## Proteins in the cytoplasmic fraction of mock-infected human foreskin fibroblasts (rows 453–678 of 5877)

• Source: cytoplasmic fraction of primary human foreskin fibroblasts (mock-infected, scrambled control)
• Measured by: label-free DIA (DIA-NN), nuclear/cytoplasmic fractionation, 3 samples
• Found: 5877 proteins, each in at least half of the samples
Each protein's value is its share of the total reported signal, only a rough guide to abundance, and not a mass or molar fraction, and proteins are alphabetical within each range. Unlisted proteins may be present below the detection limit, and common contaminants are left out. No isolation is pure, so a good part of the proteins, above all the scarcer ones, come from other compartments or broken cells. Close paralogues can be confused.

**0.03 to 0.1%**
• ALDH1L2 Mitochondrial 10-formyltetrahydrofolate dehydrogenase [Q3SY69]
• AP2M1 AP-2 complex subunit mu [Q96CW1]
• APEX1 DNA repair nuclease/redox regulator APEX1 [P27695]
• APMAP Adipocyte plasma membrane-associated protein [Q9HDC9]
• ARF4 ADP-ribosylation factor 4 [P18085]
• ARPC2 Actin-related protein 2/3 complex subunit 2 [O15144]
• ASS1 Argininosuccinate synthase [P00966]
• ATIC Bifunctional purine biosynthesis protein ATIC [P31939]
• ATP2A2 Sarcoplasmic/endoplasmic reticulum calcium ATPase 2 [P16615]
• ATP2B4 Plasma membrane calcium-transporting ATPase 4 [P23634]
• ATP5MF ATP synthase F(0) complex subunit f, mitochondrial [P56134]
• ATP5PB ATP synthase peripheral stalk subunit b, mitochondrial [P24539]
• ATP5PD ATP synthase peripheral stalk subunit d, mitochondrial [O75947]
• BSG Basigin [P35613]
• BZW1 eIF5-mimic protein 2 [Q7L1Q6]
• CBR1 Carbonyl reductase [NADPH] 1 [P16152]
• CRABP2 Cellular retinoic acid-binding protein 2 [P29373]
• CSPG4 Chondroitin sulfate proteoglycan 4 [Q6UVK1]
• DAD1 Dolichyl-diphosphooligosaccharide--protein glycosyltransferase subunit DAD1 [P61803]
• DARS1 Aspartate--tRNA ligase, cytoplasmic [P14868]
• DECR1 2,4-dienoyl-CoA reductase [(3E)-enoyl-CoA-producing], mitochondrial [Q16698]
• DHX9 ATP-dependent RNA helicase A [Q08211]
• ECHS1 Enoyl-CoA hydratase, mitochondrial [P30084]
• EHD1 EH domain-containing protein 1 [Q9H4M9]
• EIF3A Eukaryotic translation initiation factor 3 subunit A [Q14152]
• EIF4G1 Eukaryotic translation initiation factor 4 gamma 1 [Q04637]
• FHL1 Four and a half LIM domains protein 1 [Q13642]
• GET3 ATPase GET3 [O43681]
• GYG1 Glycogenin-1 [P46976]
• HINT1 Adenosine 5'-monophosphoramidase HINT1 [P49773]
• HLA-A HLA class I histocompatibility antigen, A alpha chain [P04439]
• HLA-B HLA class I histocompatibility antigen, B alpha chain [P01889]
• HNRNPA3 Heterogeneous nuclear ribonucleoprotein A3 [P51991]
• HNRNPF Heterogeneous nuclear ribonucleoprotein F [P52597]
• HSPA1A/HSPA1B Heat shock 70 kDa protein 1A [P0DMV8]
• IMPDH2 Inosine-5'-monophosphate dehydrogenase 2 [P12268]
• IPO7 Importin-7 [O95373]
• KHSRP Far upstream element-binding protein 2 [Q92945]
• MAP1B Microtubule-associated protein 1B [P46821]
• MAT2A S-adenosylmethionine synthase isoform type-2 [P31153]
• MCTS1 Malignant T-cell-amplified sequence 1 [Q9ULC4]
• MGST1 Microsomal glutathione S-transferase 1 [P10620]
• NDUFV2 NADH dehydrogenase [ubiquinone] flavoprotein 2, mitochondrial [P19404]
• NPC1 NPC intracellular cholesterol transporter 1 [O15118]
• P4HA1 Prolyl 4-hydroxylase subunit alpha-1 [P13674]
• PDCD6IP Programmed cell death 6-interacting protein [Q8WUM4]
• PPA2 Inorganic pyrophosphatase 2, mitochondrial [Q9H2U2]
• PPP2R1A Serine/threonine-protein phosphatase 2A 65 kDa regulatory subunit A alpha isoform [P30153]
• PSAT1 Phosphoserine aminotransferase [Q9Y617]
• PTK7 Inactive tyrosine-protein kinase 7 [Q13308]
• QARS1 Glutamine--tRNA ligase [P47897]
• RNPEP Aminopeptidase B [Q9H4A4]
• RPL21 Large ribosomal subunit protein eL21 [P46778]
• RPL36 Large ribosomal subunit protein eL36 [Q9Y3U8]
• RPL37 Large ribosomal subunit protein eL37 [P61927]
• RPS21 Small ribosomal subunit protein eS21 [P63220]
• RSU1 Ras suppressor protein 1 [Q15404]
• SDCBP Syntenin-1 [O00560]
• SEC11A Signal peptidase complex catalytic subunit SEC11A [P67812]
• SEC22B Vesicle-trafficking protein SEC22b [O75396]
• SEC31A Protein transport protein Sec31A [O94979]
• SEC61G Protein transport protein Sec61 subunit gamma [P60059]
• SEPTIN6/SEPTIN11 Septin-6 [Q14141]
• SERPINB6 Serpin B6 [P35237]
• SHMT2 Serine hydroxymethyltransferase, mitochondrial [P34897]
• SLC25A6 ADP/ATP translocase 3 [P12236]
• SNX9 Sorting nexin-9 [Q9Y5X1]
• SRSF7 Serine/arginine-rich splicing factor 7 [Q16629]
• SSBP1 Single-stranded DNA-binding protein, mitochondrial [Q04837]
• SSR1 Translocon-associated protein subunit alpha [P43307]
• SSR4 Translocon-associated protein subunit delta [P51571]
• STAT1 Signal transducer and activator of transcription 1-alpha/beta [P42224]
• STT3A Dolichyl-diphosphooligosaccharide--protein glycosyltransferase subunit STT3A [P46977]
• TARS1 Threonine--tRNA ligase 1, cytoplasmic [P26639]
• TMEM43 Transmembrane protein 43 [Q9BTV4]
• TMSB4X Thymosin beta-4 [P62328]
• UBE2D3 Ubiquitin-conjugating enzyme E2 D3 [P61077]
• UBE2L3 Ubiquitin-conjugating enzyme E2 L3 [P68036]
• UGP2 UTP--glucose-1-phosphate uridylyltransferase [Q16851]
• XRCC6 X-ray repair cross-complementing protein 6 [P12956]
• YARS1 Tyrosine--tRNA ligase, cytoplasmic [P54577]

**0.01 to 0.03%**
• ACO2 Aconitate hydratase, mitochondrial [Q99798]
• ACOT2/ACOT1 Acyl-coenzyme A thioesterase 2, mitochondrial [P49753]
• ACTR1A Alpha-centractin [P61163]
• ADRM1 Proteasomal ubiquitin receptor ADRM1 [Q16186]
• AHSA1 Activator of 90 kDa heat shock protein ATPase homolog 1 [O95433]
• ANP32A Acidic leucine-rich nuclear phosphoprotein 32 family member A [P39687]
• AP2A1 AP-2 complex subunit alpha-1 [O95782]
• AP2B1 AP-2 complex subunit beta [P63010]
• AP2S1 AP-2 complex subunit sigma [P53680]
• ARPC1B Actin-related protein 2/3 complex subunit 1B [O15143]
• ARPC5L Actin-related protein 2/3 complex subunit 5-like protein [Q9BPX5]
• ATP1B3 Sodium/potassium-transporting ATPase subunit beta-3 [P54709]
• B2M Beta-2-microglobulin [P61769]
• BAX Apoptosis regulator BAX [Q07812]
• BLVRA Biliverdin reductase A [P53004]
• BLVRB Flavin reductase (NADPH) [P30043]
• CAD Multifunctional protein CAD [P27708]
• CAPZA2 F-actin-capping protein subunit alpha-2 [P47755]
• CD81 CD81 antigen [P60033]
• CDC37 Hsp90 co-chaperone Cdc37 [Q16543]
• CDV3 Protein CDV3 homolog [Q9UKY7]
• CLIC4 Chloride intracellular channel protein 4 [Q9Y696]
• CMPK1 UMP-CMP kinase [P30085]
• CNN3 Calponin-3 [Q15417]
• COMT Catechol O-methyltransferase [P21964]
• COPS3 COP9 signalosome complex subunit 3 [Q9UNS2]
• COPZ1 Coatomer subunit zeta-1 [P61923]
• CORO1B Coronin-1B [Q9BR76]
• CRMP1/DPYSL3/DPYSL2 Dihydropyrimidinase-related protein 1 [Q14194]
• CRTAP Cartilage-associated protein [O75718]
• CRYAB Alpha-crystallin B chain [P02511]
• CSDE1 Cold shock domain-containing protein E1 [O75534]
• CSE1L Exportin-2 [P55060]
• DDAH1 N(G),N(G)-dimethylarginine dimethylaminohydrolase 1 [O94760]
• DDX1 ATP-dependent RNA helicase DDX1 [Q92499]
• DDX3X/DDX3Y ATP-dependent RNA helicase DDX3X [O00571]
• DHCR7 7-dehydrocholesterol reductase [Q9UBM7]
• DNAH8 Dynein axonemal heavy chain 8 [Q96JB1]
• EBP 3-beta-hydroxysteroid-Delta(8),Delta(7)-isomerase [Q15125]
• EHD3 EH domain-containing protein 3 [Q9NZN3]
• EIF3D Eukaryotic translation initiation factor 3 subunit D [O15371]
• EIF3L Eukaryotic translation initiation factor 3 subunit L [Q9Y262]
• ERO1A ERO1-like protein alpha [Q96HE7]
• ERP44 Endoplasmic reticulum resident protein 44 [Q9BS26]
• ETFB Electron transfer flavoprotein subunit beta [P38117]
• FDPS Farnesyl pyrophosphate synthase [P14324]
• FDXR NADPH:adrenodoxin oxidoreductase, mitochondrial [P22570]
• FERMT2 Fermitin family homolog 2 [Q96AC1]
• FHL2 Four and a half LIM domains protein 2 [Q14192]
• FKBP3 Peptidyl-prolyl cis-trans isomerase FKBP3 [Q00688]
• FUBP1 Far upstream element-binding protein 1 [Q96AE4]
• G3BP1 Ras GTPase-activating protein-binding protein 1 [Q13283]
• GBE1 1,4-alpha-glucan-branching enzyme [Q04446]
• GCN1 Stalled ribosome sensor GCN1 [Q92616]
• GLO1 Lactoylglutathione lyase [Q04760]
• GLRX3 Glutaredoxin-3 [O76003]
• GNAI2 Guanine nucleotide-binding protein G(i) subunit alpha-2 [P04899]
• GNPDA1 Glucosamine-6-phosphate deaminase 1 [P46926]
• GNS N-acetylglucosamine-6-sulfatase [P15586]
• GPX8 Probable glutathione peroxidase 8 [Q8TED1]
• GSR Glutathione reductase, mitochondrial [P00390]
• GSTM3 Glutathione S-transferase Mu 3 [P21266]
• GTF2I General transcription factor II-I [P78347]
• HK1 Hexokinase-1 [P19367]
• HMGB1 High mobility group protein B1 [P09429]
• HNRNPU Heterogeneous nuclear ribonucleoprotein U [Q00839]
• HSD17B4 Peroxisomal multifunctional enzyme type 2 [P51659]
• HSPA4 Heat shock 70 kDa protein 4 [P34932]
• HYOU1 Hypoxia up-regulated protein 1 [Q9Y4L1]
• KANK2 KN motif and ankyrin repeat domain-containing protein 2 [Q63ZY3]
• LAP3 Cytosol aminopeptidase [P28838]
• LMAN2 Vesicular integral-membrane protein VIP36 [Q12907]
• LPP Lipoma-preferred partner [Q93052]
• LRP1 Prolow-density lipoprotein receptor-related protein 1 [Q07954]
• MARS1 Methionine--tRNA ligase, cytoplasmic [P56192]
• MIF Macrophage migration inhibitory factor [P14174]
• MMUT Methylmalonyl-CoA mutase, mitochondrial [P22033]
• MPZL1 Myelin protein zero-like protein 1 [O95297]
• NAMPT Nicotinamide phosphoribosyltransferase [P43490]
• NDUFAF1 Complex I intermediate-associated protein 30, mitochondrial [Q9Y375]
• NNT NAD(P) transhydrogenase, mitochondrial [Q13423]
• NUCKS1 Nuclear ubiquitous casein and cyclin-dependent kinase substrate 1 [Q9H1E3]
• NUTF2 Nuclear transport factor 2 [P61970]
• P3H1 Prolyl 3-hydroxylase 1 [Q32P28]
• PABPC4 Polyadenylate-binding protein 4 [Q13310]
• PAFAH1B2 Platelet-activating factor acetylhydrolase IB subunit alpha2 [P68402]
• PALM2AKAP2 PALM2-AKAP2 fusion protein [Q9Y2D5]
• PCYOX1 Prenylcysteine oxidase 1 [Q9UHG3]
• PDHB Pyruvate dehydrogenase E1 component subunit beta, mitochondrial [P11177]
• PDLIM1 PDZ and LIM domain protein 1 [O00151]
• PLBD2 Putative phospholipase B-like 2 [Q8NHP8]
• PLOD1 Procollagen-lysine,2-oxoglutarate 5-dioxygenase 1 [Q02809]
• PLOD3 Multifunctional procollagen lysine hydroxylase and glycosyltransferase LH3 [O60568]
• PPA1 Inorganic pyrophosphatase [Q15181]
• PPP1CC/PPP1CA/PPP1CB Serine/threonine-protein phosphatase PP1-gamma catalytic subunit [P36873]
• PRMT5 Protein arginine N-methyltransferase 5 [O14744]
• PSAP Prosaposin [P07602]
• PSMA5 Proteasome subunit alpha type-5 [P28066]
• PSMD11 26S proteasome non-ATPase regulatory subunit 11 [O00231]
• PSMD14 26S proteasome non-ATPase regulatory subunit 14 [O00487]
• PTGES Prostaglandin E synthase [O14684]
• PYGB Glycogen phosphorylase, brain form [P11216]
• RAB14 Ras-related protein Rab-14 [P61106]
• RAB2A Ras-related protein Rab-2A [P61019]
• RAB5A Ras-related protein Rab-5A [P20339]
• RAB6A Ras-related protein Rab-6A [P20340]
• RARS1 Arginine--tRNA ligase, cytoplasmic [P54136]
• RBM3 RNA-binding protein 3 [P98179]
• RPL18A Large ribosomal subunit protein eL20 [Q02543]
• RPL32 Large ribosomal subunit protein eL32 [P62910]
• RPL38 Large ribosomal subunit protein eL38 [P63173]
• RPS15 Small ribosomal subunit protein uS19 [P62841]
• RPS26 Small ribosomal subunit protein eS26 [P62854]
• RPS6KA3 Ribosomal protein S6 kinase alpha-3 [P51812]
• RUVBL1 RuvB-like 1 [Q9Y265]
• SBDS Ribosome maturation protein SBDS [Q9Y3A5]
• SERBP1 SERPINE1 mRNA-binding protein 1 [Q8NC51]
• SERPINB2 Plasminogen activator inhibitor 2 [P05120]
• SFXN3 Sideroflexin-3 [Q9BWM7]
• SKP1 S-phase kinase-associated protein 1 [P63208]
• SLC25A11 Mitochondrial 2-oxoglutarate/malate carrier protein [Q02978]
• SNX2 Sorting nexin-2 [O60749]
• SRI Sorcin [P30626]
• STOML2 Stomatin-like protein 2, mitochondrial [Q9UJZ1]
• SUCLG1 Succinate--CoA ligase [ADP/GDP-forming] subunit alpha, mitochondrial [P53597]
• TBCK TBC domain-containing protein kinase-like protein [Q8TEA7]
• TES Testin [Q9UGI8]
• TGM2 Protein-glutamine gamma-glutamyltransferase 2 [P21980]
• THY1 Thy-1 membrane glycoprotein [P04216]
• TIMP1 Metalloproteinase inhibitor 1 [P01033]
• TMED10 Transmembrane emp24 domain-containing protein 10 [P49755]
• TMED9 Transmembrane emp24 domain-containing protein 9 [Q9BVK6]
• TMX1 Thioredoxin-related transmembrane protein 1 [Q9H3N1]
• TMX3 Protein disulfide-isomerase TMX3 [Q96JJ7]
• TNKS1BP1 182 kDa tankyrase-1-binding protein [Q9C0C2]
• TPD52L2 Tumor protein D54 [O43399]
• TSPAN3 Tetraspanin-3 [O60637]
• TXNDC17 Thioredoxin domain-containing protein 17 [Q9BRA2]
• TXNL1 Thioredoxin-like protein 1 [O43396]
• U2AF1 Splicing factor U2AF 35 kDa subunit [Q01081]
• USP42 Ubiquitin carboxyl-terminal hydrolase 42 [Q9H9J4]
• USP5 Ubiquitin carboxyl-terminal hydrolase 5 [P45974]
• VAMP2/VAMP3 Vesicle-associated membrane protein 2 [P63027]
• VPS29 Vacuolar protein sorting-associated protein 29 [Q9UBQ0]
• XRCC5 X-ray repair cross-complementing protein 5 [P13010]